**Cntnap1 Contactin-associated protein 1, Rattus norvegicus**

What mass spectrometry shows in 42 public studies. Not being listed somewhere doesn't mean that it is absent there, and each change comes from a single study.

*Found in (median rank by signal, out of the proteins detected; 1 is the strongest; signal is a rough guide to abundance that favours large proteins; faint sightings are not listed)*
- cerebellum molecular layer — no. 380 of 5100 (1 study)
- hippocampus — no. 460 of 4400 (9 studies, middle half 300 to 760)
- cerebellar white matter — no. 510 of 4900 (1 study)
- spinal cord — no. 580 of 5500 (4 studies, 440 to 2500)
- lateral septum — no. 550 of 3800 (1 study)
- medial amygdala — no. 610 of 4500 (1 study)
- neocortex — no. 560 of 3300 (1 study)
- cerebral cortex — no. 640 of 3900 (1 study)
- frontal cortex — no. 890 of 5800 (2 studies, 450 to 1300)
- trigeminal ganglion — no. 910 of 4800 (1 study)
- brain — no. 770 of 3100 (6 studies, 490 to 1300)
- spinal dorsal horn — no. 690 of 1700 (1 study)
- nucleus accumbens — no. 1500 of 5900 (2 studies, 1100 to 1800)
- medial prefrontal cortex — no. 1700 of 4500 (1 study)
- testis — no. 1600 of 2800 (1 study)
- right atrium — no. 2200 of 5700 (1 study)
- left atrium — no. 2300 of 5600 (1 study)
- PC12 cells — no. 2300 of 3600 (1 study)
- cultured neuronal cells — no. 3100 of 6300 (1 study)
- neurointermediate lobe of pituitary — no. 3800 of 7400 (2 studies, 3600 to 3900)
- left ventricle — no. 3700 of 5400 (1 study)
- heart — no. 4200 of 6700 (1 study)

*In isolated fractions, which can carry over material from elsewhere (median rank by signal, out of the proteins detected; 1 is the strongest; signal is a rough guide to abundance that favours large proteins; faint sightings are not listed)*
- cortical neurons, cell surface — no. 57 of 830 (1 study)
- frontal cortex, synaptosomes — no. 310 of 6700 (1 study)
- hippocampus, synaptoneurosomes — no. 440 of 3800 (1 study)
- hippocampus, synaptosomes — no. 340 of 2100 (1 study)
- prefrontal cortex, synaptosomes — no. 310 of 1800 (1 study)
- striatum, membranes — no. 380 of 2400 (1 study)
- cultured neurons, membranes — no. 570 of 2300 (1 study)
- brain, synaptic vesicles — no. 860 of 3200 (1 study)

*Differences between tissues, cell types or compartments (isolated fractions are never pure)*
- synaptic vesicle fraction vs synaptosome fraction — Rattus norvegicus brain — 2.2x lower (n=3)
- brain vs liver — Rattus norvegicus — quantified only in brain (n=3)
- left atrium vs left ventricle — heart tissue of rats — 3.5x higher (n=3)
- liver vs brain — Rattus norvegicus — quantified only in brain (n=8, technical repeats)
- right atrium vs right ventricle — heart tissue of rats — 4.3x higher (n=3)